CELE_T14G8.3 Hypoxia up-regulated protein 1 in Caenorhabditis elegans

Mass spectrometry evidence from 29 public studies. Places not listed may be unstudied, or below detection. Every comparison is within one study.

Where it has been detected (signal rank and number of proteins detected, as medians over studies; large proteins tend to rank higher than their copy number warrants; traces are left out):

• young adult	rank 380 of 4900 (3 studies, 370 to 510)
• larva	rank 350 of 3300 (1 study)
• whole animal	rank 530 of 4700 (4 studies, 480 to 670)
• intestine	rank 410 of 2100 (1 study)
• dauer larva	rank 560 of 3100 (1 study)
• whole body	rank 820 of 4700 (7 studies, 410 to 1700)
• L4 larva	rank 520 of 1700 (1 study)
• adult worm	rank 600 of 2100 (1 study)
• whole organism	rank 900 of 4100 (6 studies, 460 to 1400)
• whole worm	rank 740 of 1400 (1 study)
• gonad	rank 1300 of 2500 (1 study)
• embryo	rank 1300 of 1900 (1 study)

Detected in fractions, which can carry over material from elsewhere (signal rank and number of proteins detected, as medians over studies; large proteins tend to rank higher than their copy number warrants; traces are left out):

• whole animal, polysomes	rank 860 of 2900 (1 study)

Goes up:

• L3 larvae (exiting dauer) vs dauer larvae [whole daf-2(e1370) mutant Caenorhabditis elegans larvae]: 1.9× (n=3)

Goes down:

• adult day 5 vs adult day 1 [single whole adult Caenorhabditis elegans worms]: 1.7× (n=11)
• UV-B (60 mJ/cm2, 6 h) vs mock treatment [whole L1 larvae of Caenorhabditis elegans (wild type N2)]: 1.7× (n=5)
• UV-B (60 mJ/cm2, 6 h) vs mock treatment [whole L1 larvae of Caenorhabditis elegans lin-52(n771) mutants]: 1.8× (n=5)
• day 6 vs day 0, wild type [insoluble protein aggregates from Caenorhabditis elegans]: 1.8× (n=3)
• day 15 vs day 1 of adulthood, wild type [whole adult C. elegans worms]: 1.6× (n=4)
• adult day 12 vs adult day 2, both control RNAi [whole adult Caenorhabditis elegans worms fed E. coli HT115]: 1.6× (n=5)
• ptl-1(ok621) knockout vs wild type [whole adult Caenorhabditis elegans worms at day 2]: 2.1× (n=3)

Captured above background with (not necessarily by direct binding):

• Sip1 pull-down vs pre-immune serum control, at 37 °C [antiserum co-immunoprecipitations from lysate of mixed-stage Caenorhabditis elegans worms]: 11× (n=3)
• Hsp16.2 pull-down vs pre-immune serum control, at 37 °C [antiserum co-immunoprecipitations from lysate of mixed-stage Caenorhabditis elegans worms]: 14× (n=3)

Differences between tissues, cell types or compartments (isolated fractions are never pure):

• gonad vs intestine, single-worm tissue [Caenorhabditis elegans]: 6.7× lower (n=6)
• gonad vs intestine, tissue pooled from five worms [Caenorhabditis elegans]: 11× lower (n=4)
• gonad vs intestine [Caenorhabditis elegans]: 15× lower (n=3)